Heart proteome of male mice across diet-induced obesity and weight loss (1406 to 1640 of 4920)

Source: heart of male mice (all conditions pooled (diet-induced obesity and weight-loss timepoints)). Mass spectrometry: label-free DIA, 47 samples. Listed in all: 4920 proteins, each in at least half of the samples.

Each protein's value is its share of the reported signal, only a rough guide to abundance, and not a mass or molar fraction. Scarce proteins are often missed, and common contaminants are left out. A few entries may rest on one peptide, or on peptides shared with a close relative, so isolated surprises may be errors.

Gene	Accession	Description	Abundance (ppm)	Detected in
Rps7	P62082	Small ribosomal subunit protein eS7	37	47/47
Eml1	Q05BC3	Echinoderm microtubule-associated protein-like 1	37	47/47
Oxa1l	Q8BGA9	Mitochondrial inner membrane protein OXA1L	37	47/47
Dctn3	Q9Z0Y1	Dynactin subunit 3	37	47/47
Rhot2	Q8JZN7	Mitochondrial Rho GTPase 2	37	47/47
Sars1	P26638	Serine--tRNA ligase, cytoplasmic	37	47/47
Aco1	P28271	Cytoplasmic aconitate hydratase	37	47/47
Cst3	P21460	Cystatin-C	37	47/47
Mrpl24	Q9CQ06	Large ribosomal subunit protein uL24m	37	47/47
Aimp2	Q8R010	Aminoacyl tRNA synthase complex-interacting multifunctional protein 2	37	47/47
Ctsb	P10605	Cathepsin B	37	47/47
Cops2	P61202	COP9 signalosome complex subunit 2	37	47/47
Eif3a	P23116	Eukaryotic translation initiation factor 3 subunit A	37	47/47
Ap2s1	P62743	AP-2 complex subunit sigma	37	47/47
Scrn3	Q3TMH2	Secernin-3	37	47/47
Hmgn2	P09602	Non-histone chromosomal protein HMG-17	37	47/47
Sirt3	Q8R104	NAD-dependent protein deacetylase sirtuin-3	37	47/47
Mrpl46	Q9EQI8	Large ribosomal subunit protein mL46	37	47/47
Ranbp1	P34022	Ran-specific GTPase-activating protein	37	47/47
Gsk3b	Q9WV60	Glycogen synthase kinase-3 beta	37	47/47
Blmh	Q8R016	Bleomycin hydrolase	36	47/47
Tmem70	Q921N7	Transmembrane protein 70, mitochondrial	36	47/47
Tmed9	Q99KF1	Transmembrane emp24 domain-containing protein 9	36	47/47
Itih4	A6X935	Inter alpha-trypsin inhibitor, heavy chain 4	36	47/47
Snrpb/Snrpn	P27048	Small nuclear ribonucleoprotein-associated protein B	36	47/47
Eif4b	Q8BGD9	Eukaryotic translation initiation factor 4B	36	47/47
Isca1	Q9D924	Iron-sulfur cluster assembly 1 homolog, mitochondrial	36	47/47
Dpt	Q9QZZ6	Dermatopontin	36	47/47
Sh3kbp1	Q8R550	SH3 domain-containing kinase-binding protein 1	36	47/47
Cd200	O54901	OX-2 membrane glycoprotein	36	47/47
Lims1	Q99JW4	LIM and senescent cell antigen-like-containing domain protein 1	36	47/47
Qars1	Q8BML9	Glutamine--tRNA ligase	36	47/47
Gnao1	P18872	Guanine nucleotide-binding protein G(o) subunit alpha	36	47/47
Nherf2	Q9JHL1	Na(+)/H(+) exchange regulatory cofactor NHE-RF2	36	47/47
Snd1	Q78PY7	Staphylococcal nuclease domain-containing protein 1	36	47/47
S100a11	P50543	Protein S100-A11	36	47/47
Chpt1	Q8C025	Cholinephosphotransferase 1	36	47/47
Aldob	Q91Y97	Fructose-bisphosphate aldolase B	36	47/47
Ppp3cb	P48453	Serine/threonine-protein phosphatase 2B catalytic subunit beta isoform	36	47/47
Hmox2	O70252	Heme oxygenase 2	36	47/47
Mrpl4	Q9DCU6	Large ribosomal subunit protein uL4m	36	47/47
Rras2	P62071	Ras-related protein R-Ras2	36	47/47
Mrpl15	Q9CPR5	Large ribosomal subunit protein uL15m	36	47/47
Myh11	O08638	Myosin-11	36	47/47
Ogn	Q62000	Mimecan	36	47/47
Echdc3	Q9D7J9	Enoyl-CoA hydratase domain-containing protein 3, mitochondrial	36	47/47
Hmgb3	O54879	High mobility group protein B3	36	47/47
Mrpl23	O35972	Large ribosomal subunit protein uL23m	35	47/47
Cd81	P35762	CD81 antigen	35	47/47
Gna11	P21278	Guanine nucleotide-binding protein subunit alpha-11	35	47/47
Ppm1a	P49443	Protein phosphatase 1A	35	47/47
Aldh1a1	P24549	Aldehyde dehydrogenase 1A1	35	47/47
Trappc3	O55013	Trafficking protein particle complex subunit 3	35	47/47
Acacb	E9Q4Z2	Acetyl-CoA carboxylase 2	35	47/47
Vars1	Q9Z1Q9	Valine--tRNA ligase	35	47/47
Galm	Q8K157	Galactose mutarotase	35	47/47
Pdcd6	P12815	Programmed cell death protein 6	35	47/47
Tmx1	Q8VBT0	Thioredoxin-related transmembrane protein 1	35	47/47
Ssbp1	Q9CYR0	Single-stranded DNA-binding protein, mitochondrial	35	47/47
Pon3	Q62087	Serum paraoxonase/lactonase 3	35	47/47
Mtdh	Q80WJ7	Protein LYRIC	35	47/47
Adprh	P54923	ADP-ribosylhydrolase ARH1	35	47/47
Grb2	Q60631	Growth factor receptor-bound protein 2	35	47/47
Clcnka	Q9WUB7	Chloride channel protein ClC-Ka	35	47/47
Ptcd3	Q14C51	Small ribosomal subunit protein mS39	35	47/47
Sh3bgrl	Q9JJU8	Adapter Sh3bgrl	35	47/47
Mipep	A6H611	Mitochondrial intermediate peptidase	35	47/47
Xpo1	Q6P5F9	Exportin-1	35	47/47
Mocs3	A2BDX3	Adenylyltransferase and sulfurtransferase MOCS3	35	47/47
Tbrg4	Q91YM4	FAST kinase domain-containing protein 4	35	47/47
Crk	Q64010	Adapter molecule crk	35	47/47
Pptc7	Q6NVE9	Protein phosphatase PTC7 homolog	35	47/47
Gpcpd1	Q8C0L9	Glycerophosphocholine phosphodiesterase GPCPD1	35	47/47
Wfs1	P56695	Wolframin	34	47/47
Pam16	Q9CQV1	Mitochondrial import inner membrane translocase subunit TIM16	34	47/47
Mrps22	Q9CXW2	Small ribosomal subunit protein mS22	34	47/47
Capns1	O88456	Calpain small subunit 1	34	47/47
Psmb7	P70195	Proteasome subunit beta type-7	34	47/47
Lmcd1	Q8VEE1	LIM and cysteine-rich domains protein 1	34	47/47
Sart3	Q9JLI8	Spliceosome associated factor 3, U4/U6 recycling protein	34	47/47
Rbp4	Q00724	Retinol-binding protein 4	34	47/47
As3mt	Q91WU5	Arsenite methyltransferase	34	47/47
Por	P37040	NADPH--cytochrome P450 reductase	34	47/47
Ufd1	P70362	Ubiquitin recognition factor in ER-associated degradation protein 1	34	47/47
Nae1	Q8VBW6	NEDD8-activating enzyme E1 regulatory subunit	34	47/47
Gmps	Q3THK7	GMP synthase [glutamine-hydrolyzing]	34	47/47
Eif3l	Q8QZY1	Eukaryotic translation initiation factor 3 subunit L	34	47/47
Mcat	Q8R3F5	Malonyl-CoA-acyl carrier protein transacylase, mitochondrial	34	47/47
Akr1e2	Q9DCT1	1,5-anhydro-D-fructose reductase	34	47/47
Cul5	Q9D5V5	Cullin-5	34	47/47
Tomm70	Q9CZW5	Mitochondrial import receptor subunit TOM70	34	47/47
Mrpl44	Q9CY73	Large ribosomal subunit protein mL44	34	47/47
Hsd17b11	Q9EQ06	Estradiol 17-beta-dehydrogenase 11	34	47/47
Pcyt2	Q922E4	Ethanolamine-phosphate cytidylyltransferase	34	47/47
Rmnd1	Q8CI78	Required for meiotic nuclear division protein 1 homolog	34	47/47
Cpox	P36552	Oxygen-dependent coproporphyrinogen-III oxidase, mitochondrial	34	47/47
Rab21	P35282	Ras-related protein Rab-21	34	47/47
Tom1l2	Q5SRX1	TOM1-like protein 2	34	47/47
Mgst1	Q91VS7	Microsomal glutathione S-transferase 1	34	47/47
Gsr	P47791	Glutathione reductase, mitochondrial	34	47/47
Csnk2a1	Q60737	Casein kinase II subunit alpha	34	47/47
Mgll	O35678	Monoglyceride lipase	34	47/47
Septin2	P42208	Septin-2	34	47/47
Stx7	O70439	Syntaxin-7	34	47/47
Mrps30	Q9D0G0	Large ribosomal subunit protein mL65	34	47/47
Bag2	Q91YN9	BAG family molecular chaperone regulator 2	34	47/47
Mrps5	Q99N87	Small ribosomal subunit protein uS5m	33	47/47
Lnpk	Q7TQ95	Endoplasmic reticulum junction formation protein lunapark	33	47/47
Ctbp2	P56546	C-terminal-binding protein 2	33	47/47
Mthfd1	Q922D8	C-1-tetrahydrofolate synthase, cytoplasmic	33	47/47
Upf1	Q9EPU0	Regulator of nonsense transcripts 1	33	47/47
Srsf7	Q8BL97	Serine/arginine-rich splicing factor 7	33	47/47
Slc12a4	Q9JIS8	Solute carrier family 12 member 4	33	47/47
Kctd12	Q6WVG3	BTB/POZ domain-containing protein KCTD12	33	47/47
Tmed4	Q8R1V4	Transmembrane emp24 domain-containing protein 4	33	47/47
Btf3	Q64152	Transcription factor BTF3	33	47/47
Tmlhe	Q91ZE0	Trimethyllysine dioxygenase, mitochondrial	33	47/47
Prkag1	O54950	5'-AMP-activated protein kinase subunit gamma-1	33	47/47
Armc1	Q9D7A8	Armadillo repeat-containing protein 1	33	47/47
Pfdn2	O70591	Prefoldin subunit 2	33	47/47
Pitpna	P53810	Phosphatidylinositol transfer protein alpha isoform	33	47/47
Actr1b	Q8R5C5	Beta-centractin	33	47/47
Flad1	Q8R123	FAD synthase	33	47/47
Itih1	Q61702	Inter-alpha-trypsin inhibitor heavy chain H1	33	47/47
Ddah2	Q99LD8	Putative hydrolase DDAH2	33	47/47
Hras	Q61411	GTPase HRas	33	47/47
Caprin1	Q60865	Caprin-1	33	47/47
Prps1	Q9D7G0	Ribose-phosphate pyrophosphokinase 1	33	47/47
Abhd16a	Q9Z1Q2	Phosphatidylserine lipase ABHD16A	33	47/47
Map2k2	Q63932	Dual specificity mitogen-activated protein kinase kinase 2	33	47/47
Pcyox1	Q9CQF9	Prenylcysteine oxidase 1	33	47/47
Gadd45gip1	Q9CR59	Large ribosomal subunit protein mL64	33	47/47
Efhd2	Q9D8Y0	EF-hand domain-containing protein D2	33	47/47
Nploc4	P60670	Nuclear protein localization protein 4 homolog	33	47/47
Cap1	P40124	Adenylyl cyclase-associated protein 1	33	47/47
Eif3b	Q8JZQ9	Eukaryotic translation initiation factor 3 subunit B	33	47/47
Ablim2	Q8BL65	Actin-binding LIM protein 2	33	47/47
Mcam	Q8R2Y2	Cell surface glycoprotein MUC18	33	47/47
Pin1	Q9QUR7	Peptidyl-prolyl cis-trans isomerase NIMA-interacting 1	33	47/47
Fmo1	P50285	Flavin-containing monooxygenase 1	33	47/47
Psmd9	Q9CR00	26S proteasome non-ATPase regulatory subunit 9	33	47/47
Vamp5	Q9Z2P8	Vesicle-associated membrane protein 5	33	41/47
Alyref	O08583	THO complex subunit 4	32	47/47
Mterf2	Q8BKY8	Transcription termination factor 2, mitochondrial	32	47/47
Tmem69	Q3KQJ0	Transmembrane protein 69	32	47/47
Vamp3	P63024	Vesicle-associated membrane protein 3	32	47/47
Ndufaf1	Q9CWX2	Complex I intermediate-associated protein 30, mitochondrial	32	47/47
Akap1	O08715	A-kinase anchor protein 1, mitochondrial	32	47/47
Mpst	Q99J99	3-mercaptopyruvate sulfurtransferase	32	47/47
Clpb	Q60649	Mitochondrial disaggregase	32	47/47
Rtn4	Q99P72	Reticulon-4	32	47/47
Nars1	Q8BP47	Asparagine--tRNA ligase, cytoplasmic	32	47/47
Lcp1	Q61233	Plastin-2	32	47/47
Ncln	Q8VCM8	BOS complex subunit NCLN	32	47/47
Ecsit	Q9QZH6	Evolutionarily conserved signaling intermediate in Toll pathway, mitochondrial	32	47/47
Bet1	O35623	BET1 homolog	32	47/47
Syngr1	O55100	Synaptogyrin-1	32	47/47
Lbr	Q3U9G9	Delta(14)-sterol reductase LBR	32	47/47
Rab3a	P63011	Ras-related protein Rab-3A	32	47/47
Cpne3	Q8BT60	Copine-3	32	47/47
Cfb	P04186	Complement factor B	32	47/47
Erh	P84089	Enhancer of rudimentary homolog	32	47/47
Tbca	P48428	Tubulin-specific chaperone A	32	47/47
Ube3a	O08759	Ubiquitin-protein ligase E3A	32	47/47
Ubqln1	Q8R317	Ubiquilin-1	32	47/47
Mpv17	P19258	Mitochondrial inner membrane protein Mpv17	32	47/47
Eif3j1	Q3UGC7	Eukaryotic translation initiation factor 3 subunit J-A	32	47/47
Nomo1	Q6GQT9	BOS complex subunit NOMO1	32	47/47
Fdxr	Q61578	NADPH:adrenodoxin oxidoreductase, mitochondrial	32	47/47
Myh14	Q6URW6	Myosin-14	32	47/47
Prkab2	Q6PAM0	5'-AMP-activated protein kinase subunit beta-2	32	47/47
Tppp3	Q9CRB6	Tubulin polymerization-promoting protein family member 3	31	47/47
Khsrp	Q3U0V1	Far upstream element-binding protein 2	31	47/47
Synj2bp	Q9D6K5	Synaptojanin-2-binding protein	31	47/47
Hscb	Q8K3A0	Iron-sulfur cluster co-chaperone protein HscB	31	47/47
Osbp	Q3B7Z2	Oxysterol-binding protein 1	31	47/47
Eif4g2	Q62448	Eukaryotic translation initiation factor 4 gamma 2	31	47/47
Arpc1b	Q9WV32	Actin-related protein 2/3 complex subunit 1B	31	47/47
Mecp2	Q9Z2D6	Methyl-CpG-binding protein 2	31	47/47
Snrpe	P62305	Small nuclear ribonucleoprotein E	31	47/47
Myh7b	A2AQP0	Myosin-7B	31	47/47
Ide	Q9JHR7	Insulin-degrading enzyme	31	47/47
Sec23a	Q01405	Protein transport protein Sec23A	31	47/47
Copb2	O55029	Coatomer subunit beta'	31	47/47
Eif3h	Q91WK2	Eukaryotic translation initiation factor 3 subunit H	31	47/47
Psmc6	P62334	26S proteasome regulatory subunit 10B	31	47/47
Stoml2	Q99JB2	Stomatin-like protein 2, mitochondrial	31	47/47
Prkcsh	O08795	Glucosidase 2 subunit beta	31	47/47
Tmem160	Q9D938	Transmembrane protein 160	31	47/47
Nol3	Q9D1X0	Nucleolar protein 3	31	47/47
Dnlz	Q9D113	DNL-type zinc finger protein	31	47/47
Atp12a	Q9Z1W8	Potassium-transporting ATPase alpha chain 2	31	46/47
Akr1b8	P45377	Aldose reductase-related protein 2	31	47/47
Mrpl28	Q9D1B9	Large ribosomal subunit protein bL28m	31	47/47
Sco2	Q8VCL2	Protein SCO2 homolog, mitochondrial	31	47/47
Mix23	Q8R3Q6	Protein MIX23	31	47/47
G3bp1	P97855	Ras GTPase-activating protein-binding protein 1	31	47/47
Naprt	Q8CC86	Nicotinate phosphoribosyltransferase	31	47/47
Cpsf6	Q6NVF9	Cleavage and polyadenylation specificity factor subunit 6	31	47/47
Col4a1	P02463	Collagen alpha-1(IV) chain	31	47/47
H2ac21	Q64522	Histone H2A type 2-B	31	47/47
Myo18a	Q9JMH9	Unconventional myosin-XVIIIa	31	47/47
Abcc9	P70170	ATP-binding cassette sub-family C member 9	31	47/47
P01631	P01631	Ig kappa chain V-II region 26-10	31	46/47
Mat2a	Q3THS6	S-adenosylmethionine synthase isoform type-2	31	47/47
Emc2	Q9CRD2	ER membrane protein complex subunit 2	31	47/47
Uqcrh	P99028	Cytochrome b-c1 complex subunit 6, mitochondrial	31	47/47
Txn2	P97493	Thioredoxin, mitochondrial	31	47/47
Cab39	Q06138	Calcium-binding protein 39	31	47/47
Ssr4	Q62186	Translocon-associated protein subunit delta	31	47/47
Lpcat3	Q91V01	Lysophospholipid acyltransferase 5	31	47/47
Dcakd	Q8BHC4	Dephospho-CoA kinase domain-containing protein	31	47/47
Mypn	Q5DTJ9	Myopalladin	31	47/47
F2	P19221	Prothrombin	31	47/47
Slc30a9	Q5IRJ6	Proton-coupled zinc antiporter SLC30A9, mitochondrial	30	47/47
Slc44a2	Q8BY89	Choline transporter-like protein 2	30	47/47
Cpped1	Q8BFS6	Serine/threonine-protein phosphatase CPPED1	30	47/47
Myzap	Q3UIJ9	Myocardial zonula adherens protein	30	47/47
Pank4	Q80YV4	4'-phosphopantetheine phosphatase	30	47/47
Tax1bp3	Q9DBG9	Tax1-binding protein 3	30	47/47
Coa7	Q921H9	Cytochrome c oxidase assembly factor 7	30	47/47
Cmpk2	Q3U5Q7	UMP-CMP kinase 2, mitochondrial	30	47/47
Lpp	Q8BFW7	Lipoma-preferred partner homolog	30	47/47
Fus	P56959	RNA-binding protein FUS	30	47/47
Ppme1	Q8BVQ5	Protein phosphatase methylesterase 1	30	47/47
Pdia4	P08003	Protein disulfide-isomerase A4	30	47/47
Crkl	P47941	Crk-like protein	30	47/47
Plp2	Q9R1Q7	Proteolipid protein 2	30	37/47
Mff	Q6PCP5	Mitochondrial fission factor	30	47/47
Mrpl1	Q99N96	Large ribosomal subunit protein uL1m	30	47/47
Timm10	P62073	Mitochondrial import inner membrane translocase subunit Tim10	30	47/47
Ap1b1	O35643	AP-1 complex subunit beta-1	30	47/47
Prelp	Q9JK53	Prolargin	30	47/47
Snrpg	P62309	Small nuclear ribonucleoprotein G	30	47/47
Twf2	Q9Z0P5	Twinfilin-2	30	47/47